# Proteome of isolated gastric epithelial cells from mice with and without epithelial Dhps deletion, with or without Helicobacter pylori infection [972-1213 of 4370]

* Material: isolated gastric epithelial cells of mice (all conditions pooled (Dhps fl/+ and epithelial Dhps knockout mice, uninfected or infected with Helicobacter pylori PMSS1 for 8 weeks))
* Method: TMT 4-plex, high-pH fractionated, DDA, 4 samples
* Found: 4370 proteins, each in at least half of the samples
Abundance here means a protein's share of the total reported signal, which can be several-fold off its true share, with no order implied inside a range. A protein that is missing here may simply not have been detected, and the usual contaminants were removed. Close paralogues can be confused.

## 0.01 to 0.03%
Aacs [Q9D2R0]; Abhd12 [Q99LR1]; Abhd16a [Q9Z1Q2]; Acad10 [Q8K370]; Acot9 [Q9R0X4]; Acsl3 [Q9CZW4]; Adam10 [O35598]; Adh7 [Q64437]; Afdn [Q9QZQ1]; Afg1l [Q3V384]; Ak4 [Q9WUR9]; Akr1b8 [P45377]; Akr1c13 [Q8VC28]; Alg5 [Q9DB25]; Anxa3 [O35639]; Ap2m1 [P84091]; Api5 [O35841]; Armc10 [Q9D0L7]; Atad1 [Q9D5T0]; Atp6v0a1 [Q9Z1G4]; Atp6v0d1 [P51863]; Atp6v1b2 [P62814]; Atp8b1 [Q148W0]; B3gnt3 [Q5JCS9].
B4galnt1 [Q09200]; Birc6 [O88738]; Bphl [Q8R164]; Bpifa2 [P07743]; Ca9 [Q8VHB5]; Cdc42bpb [Q7TT50]; Chia [Q91XA9]; Chp1 [P61022]; Ckap5 [A2AGT5]; Clpp [O88696]; Coa7 [Q921H9]; Cobll1 [Q3UMF0]; Cox7a1 [P56392]; Cpne3 [Q8BT60]; Cpox [P36552]; Cul4b [A2A432]; Cyb5a [P56395]; Ddx19a [Q61655]; Ddx46 [Q569Z5]; Dkc1 [Q9ESX5]; Dnajc10 [Q9DC23]; Dock1 [Q8BUR4]; Drg1 [P32233]; Dsc2 [P55292].
Dtymk [P97930]; Eef1d [P57776]; Eif2a [Q8BJW6]; Eif3m [Q99JX4]; Elavl1 [P70372]; Emc2 [Q9CRD2]; Epb41 [P48193]; Ero1a [Q8R180]; Fa2h [Q5MPP0]; Fer1l4 [A3KGK3]; Flii [Q9JJ28]; Fundc2 [Q9D6K8]; Galnt12 [Q8BGT9]; Galnt3 [P70419]; Gbp2 [Q9Z0E6]; Gcnt3 [Q5JCT0]; Gga2 [Q6P5E6]; Ghrl [Q9EQX0]; Gjb1 [P28230]; Gmps [Q3THK7]; Gnas [P63094]; Gorasp2 [Q99JX3]; Gps1 [Q99LD4]; Gpx1 [P11352].
Gpx4 [O70325]; Gsr [P47791]; Gstp1 [P19157]; Hacd3 [Q8K2C9]; Hdac1 [O09106]; Hint2 [Q9D0S9]; Hmgcs1 [Q8JZK9]; Hmgn2 [P09602]; Hnrnpll [Q921F4]; Huwe1 [Q7TMY8]; Igf2r [Q07113]; Ipo7 [Q9EPL8]; Irgm1 [Q60766]; Ist1 [Q9CX00]; Khsrp [Q3U0V1]; Lamp2 [P17047]; Ldhd [Q7TNG8]; Lims1 [Q99JW4]; Lta4h [P24527]; Lyn [P25911]; M6pr [P24668]; Magoh [P61327]; Man1a1 [P45700]; Mapk13 [Q9Z1B7].
Mapre1 [Q61166]; Mavs [Q8VCF0]; Mcur1 [Q9CXD6]; Me1 [P06801]; Metap2 [O08663]; Mfn2 [Q80U63]; Mgst1 [Q91VS7]; Micu1 [Q8VCX5]; Mogs [Q80UM7]; Msmo1 [Q9CRA4]; Msra [Q9D6Y7]; Mt-Cyb [P00158]; Mtatp6 [P00848]; Mtdh [Q80WJ7]; Mtnd1 [P03888]; Mtnd4 [P03911]; Mvp [Q9EQK5]; Myo19 [Q5SV80]; Napa [Q9DB05]; Ndufaf1 [Q9CWX2]; Ndufb8 [Q9D6J5]; Nedd4 [P46935]; Niban2 [Q8R1F1]; Nipsnap3b [Q9CQE1].
Nt5c3a [Q9D020]; Nudc [O35685]; Ociad1 [Q9CRD0]; Ola1 [Q9CZ30]; Paics [Q9DCL9]; Park7 [Q99LX0]; Parp1 [P11103]; Parva [Q9EPC1]; Pcyt1a [P49586]; Pdcd4 [Q61823]; Phgdh [Q61753]; Picalm [Q7M6Y3]; Pisd [Q8BSF4]; Pla2g1b [Q9Z0Y2]; Plgrkt [Q9D3P8]; Plxnb2 [B2RXS4]; Pmpca [Q9DC61]; Pnpt1 [Q8K1R3]; Polr2a [P08775]; Ppa1 [Q9D819]; Ppa2 [Q91VM9]; Ppp1cb [P62141]; Prdx6 [O08709]; Prkaa1 [Q5EG47].
Prrc1 [Q3UPH1]; Psapl1 [Q8C1C1]; Psma4 [Q9R1P0]; Psma6 [Q9QUM9]; Psmc6 [P62334]; Psmd12 [Q9D8W5]; Psmd5 [Q8BJY1]; Psmd6 [Q99JI4]; Ptpn6 [P29351]; Pttg1ip [Q8R143]; Pycr2 [Q922Q4]; Rab25 [Q9WTL2]; Rab5c [P35278]; Raf1 [Q99N57]; Raly [Q64012]; Rangap1 [P46061]; Rap1a [P62835]; Rbm14 [Q8C2Q3]; Retsat [Q64FW2]; Rhot1 [Q8BG51]; Rhot2 [Q8JZN7]; Rhpn2 [Q8BWR8]; Rmdn1 [Q9DCV4]; Rmdn3 [Q3UJU9].
Rnf213 [E9Q555]; Rnpep [Q8VCT3]; Rock2 [P70336]; Rpl18 [P35980]; Rpl22 [P67984]; Rpl36a [P83882]; Rps15 [P62843]; Rps20 [P60867]; Rps21 [Q9CQR2]; Rps23 [P62267]; Rrm1 [P07742]; Rsu1 [Q01730]; Rtn4 [Q99P72]; Ruvbl2 [Q9WTM5]; Safb [D3YXK2]; Sco1 [Q5SUC9]; Sdhc [Q9CZB0]; Sec11a [Q9R0P6]; Sec13 [Q9D1M0]; Sec23a [Q01405]; Sec63 [Q8VHE0]; Serpina1a [P07758]; Sf3a1 [Q8K4Z5]; Sh2d4a [Q9D7V1].
Shmt2 [Q9CZN7]; Slc25a22 [Q9D6M3]; Slc27a4 [Q91VE0]; Slc39a7 [Q31125]; Slc9a1 [Q61165]; Slmap [Q3URD3]; Smarca4 [Q3TKT4]; Smarcc2 [Q6PDG5]; Sorl1 [O88307]; Spg7 [Q3ULF4]; Sri [Q6P069]; Srprb [P47758]; Ssrp1 [Q08943]; Stip1 [Q60864]; Stk24 [Q99KH8]; Stx12 [Q9ER00]; Syncrip [Q7TMK9]; Sypl1 [O09117]; Sytl2 [Q99N50]; Tap1 [P21958]; Tardbp [Q921F2]; Tbrg4 [Q91YM4]; Thop1 [Q8C1A5]; Tmco1 [Q921L3].
Tmed4 [Q8R1V4]; Tmlhe [Q91ZE0]; Tmpo [Q61033]; Tmx1 [Q8VBT0]; Tnpo1 [Q8BFY9]; Tpp2 [Q64514]; Ttll12 [Q3UDE2]; U2af2 [P26369]; Uba2 [Q9Z1F9]; Ube2l3 [P68037]; Ufc1 [Q9CR09]; Umps [P13439]; Vasp [P70460]; Vps4b [P46467]; Vwa5a [Q99KC8]; Wasf2 [Q8BH43]; Xrcc5 [P27641]; Ywhab [Q9CQV8]; Ywhag [P61982]; Ywhah [P68510].

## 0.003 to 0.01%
Atp6v1c1 [Q9Z1G3]; Faf2 [Q3TDN2]; Hnrnpa0 [Q9CX86]; Pdlim5 [Q8CI51]; Pla2g4a [P47713]; Vsig2 [Q9Z109].